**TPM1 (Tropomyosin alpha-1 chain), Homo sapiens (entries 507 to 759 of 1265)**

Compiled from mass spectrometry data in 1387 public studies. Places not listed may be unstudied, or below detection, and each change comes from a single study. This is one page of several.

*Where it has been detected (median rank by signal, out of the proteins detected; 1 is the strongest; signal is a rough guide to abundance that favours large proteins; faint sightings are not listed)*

  OCI cells; #790 of 2900 (1 study)
  prostate tumor xenograft; #580 of 1500 (1 study)
  blood serum; #370 of 630 (3 studies, 310 to 680)
  UM-UC-3 cells; #1100 of 5200 (1 study)
  MO3.13 cells; #620 of 1700 (3 studies, 350 to 700)
  HaCaT cells; #750 of 2500 (9 studies, middle half 690 to 850)
  lung endothelial cells; #1400 of 8500 (1 study)
  liver sinusoidal endothelial cells; #1200 of 6800 (1 study)
  HFFF-TERT fibroblasts (Homo sapiens with Human betaherpesvirus 5); #1300 of 7000 (2 studies, 570 to 2000)
  blood neutrophils; #900 of 3500 (10 studies, middle half 310 to 1400)
  alveoli; #570 of 1400 (1 study)
  H1944 cells; #790 of 2700 (1 study)
  bronchoalveolar lavage fluid; #460 of 910 (1 study)
  A375R cells; #1200 of 5600 (1 study)
  KYSE-270 cells; #1400 of 8300 (1 study)
  endothelial cells; #790 of 2700 (2 studies, 690 to 900)
  pelvis bone marrow; #1100 of 5500 (1 study)
  glioblastoma tumor; #870 of 3100 (1 study)
  iPSC-derived midbrain progenitor cells; #1300 of 6700 (1 study)
  LS174T cells; #1100 of 4700 (2 studies, 910 to 1200)
  placenta barrier model; #1300 of 7000 (1 study)
  Tig120 fibroblasts; #920 of 3500 (1 study)
  1321N1 cells; #1600 of 11000 (1 study)
  WM239A cells; #1300 of 7200 (1 study)
  metastatic tumor; #720 of 2100 (1 study)
  retina; #1000 of 4100 (2 studies, 410 to 1600)
  MIA PaCa-2 cells; #1100 of 4900 (9 studies, middle half 520 to 2000)
  NCI-H1568 cells; #1300 of 7200 (1 study)
  pluripotent stem cells; #1200 of 5600 (1 study)
  SQ20B cells; #910 of 3200 (1 study)
  HCC1937 cells; #1000 of 4100 (1 study)
  HBEC3-KT cells; #1100 of 4600 (1 study)
  pancreas; #960 of 3600 (6 studies, 530 to 1300)
  striatum; #470 of 840 (1 study)
  DLD-1 cells; #1000 of 3800 (7 studies, 430 to 2100)
  SCC-25 cells; #950 of 3300 (1 study)
  naive B cells; #710 of 1800 (1 study)
  spleen; #950 of 3200 (1 study)
  SUIT-2 cells; #800 of 2300 (2 studies, 770 to 830)
  urothelial tumor cells; #1000 of 3700 (1 study)
  skin-derived mast cells; #1100 of 4100 (1 study)
  HEK293 Flp-In cells; #1600 of 8400 (1 study)
  143B cells; #1100 of 4500 (1 study)
  hippocampal graft (Homo sapiens with Mus musculus); #1500 of 7600 (1 study)
  UMRC-2 cells; #840 of 2400 (1 study)
  LN-18 cells; #810 of 2300 (1 study)
  internal thoracic artery endothelial cells; #940 of 3000 (1 study)
  brain endothelial cells; #1600 of 8500 (1 study)
  N/TERT-1 keratinocytes; #1400 of 6900 (1 study)
  vertebra bone marrow; #1300 of 5400 (1 study)
  gingival crevicular fluid; #520 of 880 (1 study)
  proximal colon; #690 of 1600 (1 study)
  pluripotent stem cell-derived neurons; #1100 of 4100 (1 study)
  TT cells; #1600 of 8100 (1 study)
  SW1463 cells; #1600 of 8600 (1 study)
  terminal ileum; #690 of 1500 (1 study)
  iPSC-derived neural stem cells (Homo sapiens with Dengue virus); #690 of 1500 (1 study)
  Caco-2 cells (Homo sapiens with Severe acute respiratory syndrome coronavirus 2); #1300 of 5100 (4 studies, 490 to 1800)
  LUHMES cells; #1200 of 4700 (2 studies, 970 to 1500)
  BxPC-3 cells; #650 of 1300 (2 studies, 180 to 1100)
  reticulocytes; #610 of 1200 (1 study)
  iPSC-derived neural stem cells; #710 of 1500 (1 study)
  QH cells; #1100 of 3500 (1 study)
  gingival epithelial cells; #620 of 1100 (1 study)
  oocytes; #800 of 1900 (1 study)
  neural stem cell spheroids; #950 of 2600 (1 study)
  bone marrow reticulocytes; #780 of 1700 (1 study)
  HPAC cells; #880 of 2200 (2 studies, 650 to 1100)
  bronchoalveolar lavage fluid (Homo sapiens with Severe acute respiratory syndrome coronavirus 2); #500 of 720 (1 study)
  cultured cancer cells; #1700 of 8300 (1 study)
  granulosa cells; #1200 of 4000 (4 studies, 1200 to 1300)
  iPSC-derived neural stem cells (Homo sapiens with Zika virus); #730 of 1500 (1 study)
  N/TERT keratinocytes; #1300 of 4700 (1 study)
  blastocyst; #1400 of 5800 (1 study)
  LN-229 cells; #840 of 2000 (2 studies, 96 to 1600)
  distal colon; #750 of 1600 (1 study)
  BPH1 cells; #760 of 1600 (1 study)
  cerebrospinal fluid; #610 of 1000 (2 studies, 260 to 950)
  Jurkat cells; #1700 of 7500 (7 studies, 650 to 4500)
  surgical drain fluid; #790 of 1700 (1 study)
  neutrophils; #1000 of 2800 (4 studies, 680 to 1400)
  SW480 cells; #1700 of 7400 (6 studies, 1500 to 5000)
  mammary gland; #600 of 950 (1 study)
  MDA-MB-435 cells; #870 of 2000 (1 study)
  22Rv1 cells; #1400 of 5200 (5 studies, 350 to 2700)
  skeletal muscle myotubes; #1100 of 3400 (2 studies, 1000 to 1300)
  NUGC-4 cells; #950 of 2300 (1 study)
  HEK293 cells; #1600 of 6700 (36 studies, middle half 1200 to 2700)
  iPSC-derived cortical neurons; #1500 of 5500 (2 studies, 1100 to 1800)
  perirhinal cortex; #1400 of 4900 (1 study)
  HepaRG cells; #900 of 2000 (3 studies, 840 to 980)
  middle temporal gyrus; #1100 of 3200 (1 study)
  K562 cells; #1600 of 6200 (13 studies, middle half 1000 to 3200)
  kidney endothelial cells; #1800 of 8500 (1 study)
  MDA-MB-231 cells; #1300 of 4500 (31 studies, middle half 1000 to 2000)
  fibroblasts (Homo sapiens with human cytomegalovirus); #1700 of 6600 (1 study)
  HT-29 cells; #2000 of 9100 (3 studies, 880 to 2400)
  articular chondrocytes; #1300 of 4000 (2 studies, 16 to 2600)
  LOUCY cells; #1200 of 3600 (1 study)
  AML cells; #1600 of 6300 (2 studies, 1400 to 1900)
  sensorimotor cortex; #1200 of 3200 (1 study)
  SK-N-BE(2)-C cells; #1400 of 4700 (1 study)
  HepG2 cells; #1700 of 6300 (16 studies, middle half 880 to 2000)
  OMM2.3 cells; #1200 of 3300 (1 study)
  DU145 cells; #1700 of 6200 (2 studies, 560 to 2800)
  pericytes (Homo sapiens with Human immunodeficiency virus 1 with Severe acute respiratory syndrome coronavirus 2); #1700 of 6500 (1 study)
  H441 cells; #1900 of 7600 (1 study)
  skin organoid epidermis; #1800 of 7100 (1 study)
  brown adipocytes; #1200 of 3100 (1 study)
  Huh7 cells; #1800 of 7300 (10 studies, middle half 870 to 3200)
  GSC456 glioblastoma stem cells; #1800 of 7000 (1 study)
  PC-3 cells; #1800 of 6900 (7 studies, 620 to 3600)
  induced neurons; #1800 of 6700 (4 studies, 730 to 3200)
  2102Ep cells; #1200 of 3200 (1 study)
  CA1 region of hippocampus; #1600 of 5300 (1 study)
  gastric cancer cell lines; #1900 of 7500 (1 study)
  differentiated neural progenitor cells; #1700 of 5900 (1 study)
  SCC61 cells; #1300 of 3300 (1 study)
  A431 cells; #1800 of 6200 (4 studies, 300 to 3000)
  Hep3B2.1-7 cells; #1800 of 6600 (1 study)
  cervical squamous cell carcinoma cells; #1800 of 6300 (1 study)
  SGBS preadipocytes; #1200 of 2600 (1 study)
  iris; #1200 of 2800 (1 study)
  gastric tumor tissue immune cells; #920 of 1600 (1 study)
  telencephalic organoids; #1800 of 5900 (1 study)
  H292 cells; #930 of 1700 (1 study)
  T cells; #1600 of 4900 (2 studies, 680 to 2500)
  pericytes (Homo sapiens with Severe acute respiratory syndrome coronavirus 2); #1900 of 6500 (1 study)
  prostate cancer cells; #2100 of 8400 (2 studies, 2100 to 2200)
  LS180 cells; #2400 of 11000 (1 study)
  pericytes; #1900 of 6500 (1 study)
  oral squamous cell carcinoma tissue; #970 of 1700 (1 study)
  MCF7 and T47D cells; #2000 of 7400 (1 study)
  cultured breast cell line; #2000 of 6900 (1 study)
  MelJuSo cells; #1700 of 5000 (2 studies, 1200 to 2200)
  HCT116 cells; #1800 of 5700 (20 studies, middle half 1100 to 2800)
  HD-MB03 cells; #1600 of 4300 (2 studies, 400 to 2800)
  WM-266-4 cells; #1200 of 2500 (1 study)
  CaOV3 cells; #1700 of 5000 (1 study)
  epidermal keratinocytes; #1200 of 2600 (2 studies, 840 to 1600)
  Hs 766T cells; #1200 of 2400 (2 studies, 1100 to 1300)
  SK-N-BE(2) cells; #2000 of 6600 (2 studies)
  CD34+ bone marrow cells; #1600 of 4100 (1 study)
  mobilized peripheral blood CD34+ cells; #2300 of 8300 (1 study)
  monocytes; #1500 of 3400 (2 studies, 1100 to 1800)
  colorectal cancer organoids; #2000 of 6300 (2 studies, 1200 to 2800)
  AsPC-1 cells; #1400 of 3200 (2 studies, 1300 to 1600)
  UPMD2 cells; #1400 of 3200 (1 study)
  A375 cells; #2000 of 6000 (13 studies, middle half 940 to 2200)
  HEK293T cells; #2000 of 5700 (34 studies, middle half 980 to 2800)
  MDA-MB-415 cells; #1600 of 4000 (1 study)
  peripheral blood leukocytes; #1700 of 4100 (1 study)
  dental plaque (microbial community with Homo sapiens); #1300 of 2500 (1 study)
  QBI-293 cells; #2200 of 7000 (1 study)
  breast cell lines; #1300 of 2300 (1 study)
  RKO cells; #2200 of 7000 (3 studies, 930 to 2300)
  HEL92.1.7 cells; #2000 of 5800 (1 study)
  cortical neurons; #1200 of 2200 (1 study)
  Huh7 cells (Homo sapiens with SARS coronavirus); #2100 of 6500 (1 study)
  microglia; #2300 of 7200 (1 study)
  temporal cortex; #1800 of 4800 (2 studies, 1300 to 2400)
  Huh1 cells; #2000 of 5900 (2 studies, 1800 to 2300)
  pancreatic cancer cells; #2300 of 7000 (2 studies, 1100 to 3400)
  lymph node; #1200 of 2000 (1 study)
  premotor cortex; #1600 of 3700 (1 study)
  medulloblastoma tumor; #2500 of 8300 (1 study)
  hTERT-BJ-5ta fibroblasts; #1300 of 2300 (1 study)
  medulloblastoma; #2400 of 7700 (2 studies)
  SK-N-BE(2) cells (Homo sapiens with Human alphaherpesvirus 3); #2100 of 5600 (1 study)
  UT-7 cells; #2100 of 5900 (1 study)
  organotypic epidermis; #2300 of 6700 (1 study)
  SET-2 cells; #2100 of 5900 (1 study)
  cortical organoids; #1900 of 4900 (3 studies, 1600 to 2300)
  colon cancer cells; #2200 of 6100 (1 study)
  B cells; #2000 of 4900 (2 studies, 360 to 3600)
  OV81.2 cells; #2400 of 7200 (1 study)
  iPSC-derived microglia; #2000 of 4800 (2 studies, 1900 to 2100)
  OVSAHO cells; #2100 of 5000 (1 study)
  HCCLM3 cells; #2300 of 5800 (1 study)
  SF188 cells; #1600 of 2800 (1 study)
  uterine fluid; #1500 of 2400 (1 study)
  ES-2 cells; #2100 of 4800 (1 study)
  decidua; #1300 of 1900 (1 study)
  DKFZ-BT40 cells; #2300 of 5600 (1 study)
  MKN45 cells; #1500 of 2400 (1 study)
  low-density neutrophils; #1800 of 3200 (1 study)
  ABC-1 cells; #1800 of 3300 (1 study)
  neurons; #2300 of 5800 (1 study)
  H4 neuroglioma cells; #1800 of 3500 (1 study)
  epithelial cells; #1700 of 2900 (1 study)
  prostate cancer organoids; #2600 of 7100 (1 study)
  SK-MEL-239 cells; #2200 of 4700 (1 study)
  PeTa cells; #1900 of 3700 (1 study)
  iPSC-derived dopaminergic neurons; #3000 of 8800 (1 study)
  WaGa cells (Homo sapiens with Merkel cell polyomavirus); #2100 of 4200 (1 study)
  urothelial tumoroids; #2000 of 3800 (1 study)
  CuFi-5 cells; #2000 of 3700 (1 study)
  BT12 cells; #1600 of 2400 (1 study)
  nasal epithelium ALI culture (Homo sapiens with Severe acute respiratory syndrome coronavirus 2); #2100 of 4300 (1 study)
  Expi293F cells; #1900 of 3400 (1 study)
  DKFZ-BT66 cells; #2500 of 5700 (1 study)
  HEK293T cells (Homo sapiens with Severe acute respiratory syndrome coronavirus 2); #2400 of 5200 (1 study)
  CD4+CCR6+ T cells; #2400 of 5000 (1 study)
  cultured adipocytes; #2600 of 6000 (1 study)
  double-positive cells; #2600 of 5800 (1 study)
  nasal epithelium ALI culture; #2200 of 4300 (1 study)
  HSMM-C3 cells; #2200 of 4100 (1 study)
  PL45 cells; #1700 of 2500 (1 study)
  iPSC-derived neural cells; #3100 of 8300 (1 study)
  RH36 cells; #2300 of 4300 (1 study)
  stratum corneum; #2100 of 3500 (1 study)
  THP-1 macrophages; #2700 of 5500 (3 studies, 380 to 3500)
  iPSC-derived neuronal cells; #3200 of 7600 (1 study)
  tumor-associated macrophages; #2500 of 4700 (2 studies, 1500 to 3500)
  dermal microvascular endothelial cells; #3100 of 6700 (2 studies, 2000 to 4100)
  intracellular in epithelial cells (Pseudomonas aeruginosa with Homo sapiens); #2500 of 4200 (1 study)
  peripheral blood leukemia cells; #2800 of 5600 (3 studies, 2800 to 3700)
  A431/CCKBR cells; #2300 of 3500 (1 study)
  Huh7 cells (Homo sapiens with Severe acute respiratory syndrome coronavirus 2); #2900 of 5900 (2 studies, 980 to 4900)
  LM2 cells; #3300 of 7400 (1 study)
  SCC13 cells; #2500 of 4400 (1 study)
  iPSC-derived macrophages; #2600 of 4500 (4 studies, 620 to 3200)
  K029A cells; #3100 of 6600 (1 study)
  OE33 cells; #2600 of 4600 (2 studies, 2200 to 3100)
  lung microvascular endothelial cells; #2600 of 4600 (1 study)
  Huh7 cells (Homo sapiens with MERS coronavirus); #3200 of 6900 (1 study)
  451Lu cells; #2500 of 4000 (1 study)
  LM3 cells; #2900 of 5300 (1 study)
  T-ALL cells; #3500 of 7500 (1 study)
  SW480 and SW620 cells; #2500 of 3700 (1 study)
  KBM-7 cells; #3600 of 7500 (1 study)
  LNCaP cells; #3300 of 6300 (4 studies, 1200 to 5600)
  OV231 cells; #3600 of 7200 (1 study)
  sperm; #3000 of 5000 (3 studies, 2400 to 4300)
  U-937 cells; #3200 of 5800 (3 studies, 1100 to 4100)
  leukemic stem/progenitor cells; #3800 of 7800 (1 study)
  RC-K8 cells; #3800 of 7800 (1 study)
  THP-1 macrophages (Homo sapiens with Vaccinia virus); #3700 of 7200 (1 study)
  patient-derived glioblastoma cells; #2800 of 4100 (1 study)
  LNCaP AI cells; #3600 of 6700 (1 study)
  Ewing sarcoma cells; #3800 of 7300 (1 study)
  AML blasts; #3400 of 5000 (1 study)
  RS4;11 cells; #3600 of 5800 (1 study)
  SKM-1 cells; #3700 of 6000 (1 study)
  SNU-C5 cells (Homo sapiens with Escherichia coli); #4600 of 9100 (1 study)
  SNU-C5 cells; #4400 of 8000 (1 study)
  TEX cells; #4000 of 6800 (1 study)
  monocyte-derived macrophages; #3800 of 5800 (4 studies, 3500 to 3900)
  MOLT-4 cells; #3900 of 6100 (1 study)
  293T cells; #4400 of 7600 (1 study)
  293T cells (Homo sapiens with Severe acute respiratory syndrome coronavirus 2); #4400 of 7600 (1 study)
  NALM-6 cells; #4500 of 8100 (1 study)
  MEL202 R625G-DEG cells; #4500 of 7900 (1 study)